# Chst11 Carbohydrate sulfotransferase 11 in Mus musculus

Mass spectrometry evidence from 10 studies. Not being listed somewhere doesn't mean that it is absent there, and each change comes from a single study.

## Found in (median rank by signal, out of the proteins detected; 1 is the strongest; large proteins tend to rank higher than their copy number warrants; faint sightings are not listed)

- MIN6 cells [no. 3400 of 8300 (1 study)]
- pancreatic islets [no. 3500 of 8400 (3 studies, 3100 to 4500)]
- hippocampal neurons [no. 4200 of 8000 (1 study)]
- spinal cord macrophages [no. 5500 of 8400 (1 study)]

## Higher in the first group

- methyl beta-cyclodextrin (24 h) vs vehicle, in membrane fraction of bone marrow cells from INR leukemic mice cultured ex vivo: 1.5x (n=3)
- FOXK1 overexpression vs empty vector, both activated with CD3/CD28 for 24 h, in primary CD4+ T cells from mice transduced with a Foxk1 vector vs primary CD4+ T cells from mice transduced with an empty vector: 2x (n=4)
- FOXK1 overexpression vs empty vector, both activated with CD3/CD28 for 48 h, in primary CD4+ T cells from mice transduced with a Foxk1 vector vs primary CD4+ T cells from mice transduced with an empty vector: 1.9x (n=4)
- CD3/CD28 activation for 24 h vs non-stimulated, empty vector, in primary CD4+ T cells from mice transduced with an empty vector: quantified only in Control 24 h (n=4)
- CD3/CD28 activation for 48 h vs non-stimulated, empty vector, in primary CD4+ T cells from mice transduced with an empty vector: quantified only in Control 48 h (n=4)
- bafilomycin A1 vs mock, in MutuDC dendritic cell line from mouse: 2.7x (n=3)

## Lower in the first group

- cycloheximide vs none, during 4.5 h anti-CD3 restimulation, wild type, in in vitro activated cytotoxic T lymphocytes from mouse, maintained in IL-2: 5.9x (n=4)
- cycloheximide vs none, during 4.5 h anti-CD3 restimulation, Usp30 knockout, in in vitro activated cytotoxic T lymphocytes from mouse, maintained in IL-2: quantified only in KO TCR 4.5 h (n=4)